# Staphylococcus aureus JE2 grown on milk agar compared with bovine serum agar (1 to 192 of 769)

The MRSA strain JE2 was grown overnight on agar containing either pasteurized whole cow's milk or adult bovine serum, two host-derived environments relevant to mastitis and bloodstream infection. Proteomes of the two were compared directly. Staphyloxanthin is the golden carotenoid pigment of S. aureus and protects it against reactive oxygen species. The agr system controls the production of many secreted toxins and proteases.

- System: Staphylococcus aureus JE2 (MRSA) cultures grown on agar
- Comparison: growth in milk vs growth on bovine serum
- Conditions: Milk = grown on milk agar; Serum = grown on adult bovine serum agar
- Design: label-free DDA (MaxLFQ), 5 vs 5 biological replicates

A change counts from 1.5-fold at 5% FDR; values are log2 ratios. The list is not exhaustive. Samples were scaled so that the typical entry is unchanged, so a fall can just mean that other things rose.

Of 1317 proteins compared, 377 were higher and 392 lower in “Milk” than in “Serum”.

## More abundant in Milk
gene_name,protein,log2_ratio,same_direction_in
SAUSA300_1106,Putative lipoprotein,+13.6,5/5
SAUSA300_0277,Putative staphyloxanthin biosynthesis protein,+9.3,5/5
SAUSA300_1440,Lipoprotein,+9.2,5/5
SAUSA300_2579,N-acetylmuramoyl-L-alanine amidase domain protein,+7.5,5/5
opuCc,Glycine betaine/carnitine/choline ABC transporter,+7.3,5/5
sdrD,Serine-aspartate repeat-containing protein D,+7.1,5/5
isaA,Probable transglycosylase IsaA,+7.0,5/5
SAUSA300_2581,Putative surface anchored protein,+6.9,5/5
SAUSA300_0172,Uncharacterized protein,+6.8,5/5
glpQ,Glycerophosphoryl diester phosphodiesterase,+6.0,5/5
SAUSA300_1236,CAP domain-containing protein,+5.8,5/5
seq,Staphylococcal enterotoxin Q,+5.6,5/5
lip,triacylglycerol lipase,+5.4,5/5
SAUSA300_1067,Antibacterial protein,+5.3,5/5
SAUSA300_0769,Putative lipoprotein,+5.3,5/5
ltaS,Lipoteichoic acid synthase,+5.3,5/5
ald1,Alanine dehydrogenase 1,+5.3,5/5
agrA,Accessory gene regulator protein A,+5.0,5/5
SAUSA300_0724,Putative lipoprotein,+4.9,5/5
psmA4,Phenol-soluble modulin alpha 4 peptide,+4.9,5/5
tdcB,L-threonine dehydratase catabolic TdcB,+4.9,5/5
esaA,Type VII secretion system accessory factor EsaA,+4.7,5/5
lpl3,Uncharacterized lipoprotein SAUSA300_0415,+4.6,5/5
SAUSA300_2257,DUF1641 domain-containing protein,+4.5,5/5
SAUSA300_2639,Cold shock protein CspA,+4.5,5/5
SAUSA300_1890,Staphopain A,+4.5,5/5
SAUSA300_0234,nitric oxide dioxygenase,+4.5,5/5
SAUSA300_1180,Phage protein,+4.4,5/5
SAUSA300_0767,Uncharacterized protein,+4.3,5/5
SAUSA300_1351,Zinc metallopeptidase,+4.3,5/5
clfA,Clumping factor A,+4.3,5/5
SAUSA300_2330,DUF3139 domain-containing protein,+4.3,5/5
SAUSA300_0419,Uncharacterized lipoprotein SAUSA300_0419,+4.2,5/5
SAUSA300_2258,Putative formate dehydrogenase SAUSA300_2258,+4.2,5/5
argG,Argininosuccinate synthase,+4.1,5/5
SAUSA300_0195,RpiR family transcriptional regulator,+4.1,5/5
pbpA,Penicillin-binding protein 1,+4.0,5/5
SAUSA300_2503,Secretory antigen SsaA,+4.0,5/5
isaB,Immunodominant staphylococcal antigen B,+3.9,5/5
rpmG2,Large ribosomal subunit protein bL33B,+3.9,5/5
SAUSA300_0025,5-nucleotidase family protein,+3.7,5/5
SAUSA300_1018,SCP-like extracellular protein,+3.7,5/5
SAUSA300_2212,DNA repair/chromosome segregation ATPase,+3.7,5/5
SAUSA300_1975,Uncharacterized leukocidin-like protein 2,+3.7,5/5
egtUBC,Probable ergothioneine transporter EgtUBC,+3.6,5/5
SAUSA300_1974,Uncharacterized leukocidin-like protein 1,+3.5,5/5
isdH,Iron-regulated surface determinant protein H,+3.5,4/4
SAUSA300_0807,Pathogenicity island protein,+3.4,5/5
SAUSA300_0574,phosphomevalonate kinase,+3.4,5/5
SAUSA300_0274,Uncharacterized protein,+3.4,5/5
SAUSA300_2351,Zn-binding lipoprotein adcA-like protein,+3.3,5/5
folC,tetrahydrofolate synthase,+3.3,5/5
clfB,Clumping factor B,+3.2,5/5
SAUSA300_0777,Cold shock protein CspA,+3.2,5/5
sle1,N-acetylmuramoyl-L-alanine amidase sle1,+3.2,5/5

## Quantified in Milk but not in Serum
gene,description,replicates_detected
sceD,Probable transglycosylase SceD,5/5
SAUSA300_2349,Formate/nitrite transporter family protein,5/5
SAUSA300_0414,Uncharacterized lipoprotein SAUSA300_0414,5/5
aur,Neutral metalloproteinase,4/5
SAUSA300_1740,DUF4352 domain-containing protein,5/5
SAUSA300_0411,Uncharacterized lipoprotein SAUSA300_0411,5/5
rpmG1,Large ribosomal subunit protein bL33A,5/5
SAUSA300_0631,Putative nucleoside transporter,4/5
tcaA,Membrane-associated protein TcaA,5/5
SAUSA300_0409,Myeloperoxidase inhibitor SPIN,5/5
SAUSA300_0651,N-acetylmuramoyl-L-alanine amidase,5/5
SAUSA300_0100,Uncharacterized lipoprotein SAUSA300_0100,5/5
SAUSA300_2574,Low-complexity protein,5/5
lacA,Galactose-6-phosphate isomerase subunit LacA,4/5
SAUSA300_0027,Uncharacterized protein,5/5
fadE,Putative long chain fatty acid-CoA ligase VraA,5/5
esxB,Type VII secretion system extracellular protein B,4/5
lacF,PTS system lactose-specific EIIA component,4/5
lipA,Lipoyl synthase,5/5
SAUSA300_0280,ESAT-6 secretion machinery protein EssA,4/5
SAUSA300_2042,HMA domain-containing protein,5/5
esxD,Type VII secretion system extracellular protein D,5/5
SAUSA300_0700,Aminodeoxychorismate lyase,5/5
SAUSA300_0344,Efem/EfeO family lipoprotein,5/5
SAUSA300_0418,Uncharacterized lipoprotein SAUSA300_0418,5/5
argH,Argininosuccinate lyase,5/5
trmR,tRNA 5-hydroxyuridine methyltransferase,5/5
SAUSA300_0410,Uncharacterized lipoprotein SAUSA300_0410,5/5
gltC,LysR family regulatory protein,5/5
leuD,3-isopropylmalate dehydratase small subunit,5/5
leuC,3-isopropylmalate dehydratase large subunit,5/5
splE,Serine protease SplE,5/5
SAUSA300_2590,Flavin reductase like domain-containing protein,5/5
cvfC,Conserved virulence factor C,5/5
SAUSA300_2041,Uncharacterized protein,4/5
sspB,Cysteine protease,5/5
SAUSA300_0299,TIGR01741 family protein,5/5
graS,Sensor protein kinase GraS,4/5
SAUSA300_2313,L-lactate permease,4/5
lacE,PTS system lactose-specific EIICB component,5/5
SAUSA300_1891,NETI motif-containing protein,4/5
treR,Trehalose operon repressor,5/5
SAUSA300_0779,Phage protein,5/5
SAUSA300_1853,Transcriptional regulator,5/5
arcB,Ornithine carbamoyltransferase,5/5
SAUSA300_0809,Putative DNA primase,5/5

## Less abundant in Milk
gene,protein_name,log2_ratio,same_direction_in
isdB,Iron-regulated surface determinant protein B,-8.2,5/5
thiE,Thiamine-phosphate synthase,-8.0,5/5
tenA,Aminopyrimidine aminohydrolase,-7.5,5/5
thiM,Hydroxyethylthiazole kinase,-7.1,5/5
SAUSA300_0119,Ornithine cyclodeaminase,-6.2,4/4
SAUSA300_0373,Uncharacterized protein,-6.2,3/3
SAUSA300_2400,Glutamyl-aminopeptidase,-5.8,3/3
isdI,Heme oxygenase (staphylobilin-producing) 2,-5.4,5/5
ndk,Nucleoside diphosphate kinase,-5.1,5/5
mgt,Monofunctional glycosyltransferase,-5.1,4/4
isdA,Iron-regulated surface determinant protein A,-4.9,5/5
fhuA,Ferrichrome transport ATP-binding protein fhuA,-4.7,5/5
SAUSA300_2497,Aminotransferase,-4.7,2/2
purF,Amidophosphoribosyltransferase,-4.6,5/5
purN,Phosphoribosylglycinamide formyltransferase,-4.4,5/5
thrB,Homoserine kinase,-4.3,5/5
metE,5-methyltetrahydropteroyltriglutamate--homocysteine methyltransferase,-4.1,5/5
purM,Phosphoribosylformylglycinamidine cyclo-ligase,-4.1,5/5
SAUSA300_1574,UPF0297 protein SAUSA300_1574,-3.9,5/5
SAUSA300_1291,Uncharacterized hydrolase SAUSA300_1291,-3.8,5/5
SAUSA300_2140,D-ornithine--citrate ligase SfnaD,-3.8,4/4
fabZ,3-hydroxyacyl-[acyl-carrier-protein] dehydratase FabZ,-3.7,5/5
SAUSA300_2554,Sulfite reductase flavoprotein,-3.7,5/5
purS,Phosphoribosylformylglycinamidine synthase subunit PurS,-3.6,5/5
rot,HTH-type transcriptional regulator rot,-3.6,5/5
deoD,Purine nucleoside phosphorylase DeoD-type,-3.5,5/5
SAUSA300_2138,Siderophore biosynthesis protein,-3.5,5/5
purQ,Phosphoribosylformylglycinamidine synthase subunit PurQ,-3.5,5/5
purE,N5-carboxyaminoimidazole ribonucleotide mutase,-3.5,5/5
ald2,Alanine dehydrogenase 2,-3.4,5/5
msrB,Peptide methionine sulfoxide reductase MsrB,-3.4,5/5
msrA,Peptide methionine sulfoxide reductase MsrA,-3.4,5/5
SAUSA300_2102,Haloacid dehalogenase-like hydrolase,-3.3,5/5
gatC,Aspartyl/glutamyl-tRNA(Asn/Gln) amidotransferase subunit C,-3.3,5/5
purD,Phosphoribosylamine--glycine ligase,-3.3,5/5
dapA,4-hydroxy-tetrahydrodipicolinate synthase,-3.2,5/5
fni,Isopentenyl-diphosphate delta-isomerase,-3.2,5/5
SAUSA300_2619,DNA-directed RNA polymerase subunit delta,-3.2,5/5
SAUSA300_2461,Glyoxalase family protein,-3.1,5/5
isdE,High-affinity heme uptake system protein IsdE,-3.1,5/5
SAUSA300_2332,Heat shock protein,-3.1,5/5
chdC,Coproheme decarboxylase,-3.1,5/5
rbfA,Ribosome-binding factor A,-3.1,5/5
ptpA,Low molecular weight protein-tyrosine-phosphatase PtpA,-3.1,5/5
leuS,Leucine--tRNA ligase,-3.0,5/5
panB,3-methyl-2-oxobutanoate hydroxymethyltransferase,-3.0,5/5
SAUSA300_2529,PhnB-like domain-containing protein,-2.9,4/4
SAUSA300_1795,UPF0342 protein SAUSA300_1795,-2.9,5/5
dapB,4-hydroxy-tetrahydrodipicolinate reductase,-2.9,5/5
pheS,Phenylalanine--tRNA ligase alpha subunit,-2.8,5/5
SAUSA300_0576,Putative Pyridine nucleotide-disulphide oxidoreductase,-2.8,5/5
groES,Co-chaperonin GroES,-2.7,5/5
rpsO,Small ribosomal subunit protein uS15,-2.6,5/5
tarI,Ribitol-5-phosphate cytidylyltransferase,-2.6,5/5
glnA,Glutamine synthetase,-2.6,5/5

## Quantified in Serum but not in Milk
gene,description,replicates_detected
SAUSA300_0324,Luciferase-like domain-containing protein,5/5
SAUSA300_2449,Putative transporter,5/5
isdC,Iron-regulated surface determinant protein C,5/5
rpe,Ribulose-phosphate 3-epimerase,5/5
SAUSA300_0237,Inosine-uridine preferring nucleoside hydrolase,5/5
SAUSA300_0360,Cys/Met metabolism PLP-dependent enzyme,5/5
SAUSA300_1859,Uncharacterized protein,5/5
A0A0H2XG72,D-serine/D-alanine/glycine transporter,5/5
SAUSA300_1040,Cell division protein ZapA,5/5
ggt,Glutathione hydrolase proenzyme,5/5
SAUSA300_0977,Cobalt transport family protein,5/5
SAUSA300_0125,Pyridoxal-dependent decarboxylase,5/5
SAUSA300_2043,Copper-sensing transcriptional repressor CsoR,5/5
gltT,Proton/sodium-glutamate symport protein,5/5
ribD,Riboflavin biosynthesis protein RibD,5/5
SAUSA300_1739,Excalibur calcium-binding domain-containing protein,5/5
SAUSA300_0269,Choloylglycine hydrolase family protein,5/5
SAUSA300_1850,Metal-dependent hydrolase,5/5
SAUSA300_1871,Uncharacterized protein,5/5
tadA,tRNA-specific adenosine deaminase,5/5
moaE,Molybdopterin synthase catalytic subunit,5/5
SAUSA300_0223,Staphylococcal complement inhibitor,4/5
SAUSA300_2614,Putative lipoprotein,5/5
SAUSA300_2086,Uncharacterized protein,5/5
galM,Aldose 1-epimerase,4/5
SAUSA300_2616,Cobalt transport family protein,5/5
SAUSA300_1479,Transposon-related protein,5/5
SAUSA300_2370,Putative 8-amino-7-oxononanoate synthase,5/5
SAUSA300_2380,Bacterial transcription activator effector binding domain-containing protein,5/5
SAUSA300_1577,TPR domain protein,5/5
SAUSA300_0359,Trans-sulfuration enzyme family protein,5/5
SAUSA300_2325,Uncharacterized protein,5/5
acpS,Holo-[acyl-carrier-protein] synthase,4/5
SAUSA300_0338,Glyoxalase family protein,5/5
SAUSA300_0314,Sodium:solute symporter family protein,5/5
hisG,ATP phosphoribosyltransferase,4/5

A putative staphyloxanthin biosynthesis protein is among the largest increases in milk-grown bacteria. Secreted virulence factors also rise (phenol-soluble modulin alpha 4, staphopain A, enterotoxin Q and lipase), together with the response regulator AgrA, while aureolysin and the myeloperoxidase inhibitor SPIN were detected only in milk; the agr-repressed regulator Rot is lower. Serum-grown cells instead carry more iron-uptake proteins (IsdA, IsdB, IsdI, FhuA, siderophore synthesis) and more thiamine and purine biosynthesis enzymes.